## Proteins co-purifying with human CCT3 translated alone in rabbit reticulocyte lysate

The chaperonin CCT is assembled from eight homologous ATPase subunits, and subunits left unassembled are removed by ubiquitin-dependent quality control. TwinStrep-tagged human CCT3 was made in rabbit reticulocyte lysate, affinity-purified on StrepTactin under native conditions, and compared with mock translations. Because spectra were searched against human sequences, rabbit proteins appear under human names.

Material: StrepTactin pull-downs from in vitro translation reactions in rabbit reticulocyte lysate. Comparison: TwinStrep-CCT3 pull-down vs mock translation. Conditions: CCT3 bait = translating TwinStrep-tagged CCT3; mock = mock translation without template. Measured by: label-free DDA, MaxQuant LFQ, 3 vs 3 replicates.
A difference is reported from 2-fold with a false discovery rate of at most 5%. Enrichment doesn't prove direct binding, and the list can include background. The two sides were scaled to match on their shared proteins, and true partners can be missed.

Of 147 proteins compared, 32 were enriched.

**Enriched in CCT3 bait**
CCT3 (T-complex protein 1 subunit gamma): 1800×; CCT2 (T-complex protein 1 subunit beta): 33×; TCP1 (T-complex protein 1 subunit alpha): 32×; CCT4 (T-complex protein 1 subunit delta): 15×; CCT7 (T-complex protein 1 subunit eta): 6.8×; GPS1 (COP9 signalosome complex subunit 1): 6.3×; CAD (Multifunctional protein CAD): 4.7×; CUL4A/CUL4B (Cullin-4A): 3.4×; RPS8 (Small ribosomal subunit protein eS8): 2.8×; RPL6 (Large ribosomal subunit protein eL6): 2.6×; RPL7 (Large ribosomal subunit protein uL30): 2.6×; RPS18 (Small ribosomal subunit protein uS13): 2.5×; IPO5 (Importin-5): 2.2×; RPS3A (Small ribosomal subunit protein eS1): 2×; RPS3 (Small ribosomal subunit protein uS3): 2×.

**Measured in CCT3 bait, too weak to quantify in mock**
ZNRD2 (Protein ZNRD2): 3/3 replicates; MSTO1 (Protein misato homolog 1): 3/3 replicates; ZZEF1 (Zinc finger ZZ-type and EF-hand domain-containing protein 1): 3/3 replicates; HECTD3 (E3 ubiquitin-protein ligase HECTD3): 3/3 replicates; DCAF11 (DDB1- and CUL4-associated factor 11): 3/3 replicates; RPLP2 (Large ribosomal subunit protein P2): 3/3 replicates; HERC2 (E3 ubiquitin-protein ligase HERC2): 3/3 replicates; GAPDH (Glyceraldehyde-3-phosphate dehydrogenase): 3/3 replicates; DCAF8 (DDB1- and CUL4-associated factor 8): 3/3 replicates; CCT5 (T-complex protein 1 subunit epsilon): 3/3 replicates; TIMM13 (Mitochondrial import inner membrane translocase subunit Tim13): 3/3 replicates; RPL8 (Large ribosomal subunit protein uL2): 3/3 replicates; HERC1 (Probable E3 ubiquitin-protein ligase HERC1): 3/3 replicates; TIMM8A (Mitochondrial import inner membrane translocase subunit Tim8 A): 3/3 replicates; FRMD4A (FERM domain-containing protein 4A): 3/3 replicates; CCT8 (T-complex protein 1 subunit theta): 3/3 replicates; RPL21 (Large ribosomal subunit protein eL21): 3/3 replicates.

Several ubiquitin ligases or ligase components co-purify, including HERC2, HECTD3, ZZEF1 and the CUL4 substrate receptors DCAF8 and DCAF11, with CUL4A/CUL4B and the COP9 signalosome subunit GPS1 enriched as well. The HERC2 adaptor ZNRD2 was detected only with the bait.